Sus scrofa NP_001172062.1 – ubiquitin-conjugating enzyme E2 L3

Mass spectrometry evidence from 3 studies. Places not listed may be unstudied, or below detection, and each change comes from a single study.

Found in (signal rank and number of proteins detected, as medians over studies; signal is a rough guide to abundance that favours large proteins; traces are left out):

muscle satellite cells  rank 400 of 2700 (1 study)
triceps brachii muscle  rank 420 of 950 (1 study)
biceps femoris muscle  rank 450 of 910 (1 study)
skeletal muscle  rank 660 of 1800 (2 studies, 500 to 820)
skeletal muscle (thigh)  rank 860 of 1700 (1 study)
skeletal muscle (upper arm)  rank 1000 of 1600 (1 study)
heart  rank 1200 of 1700 (1 study)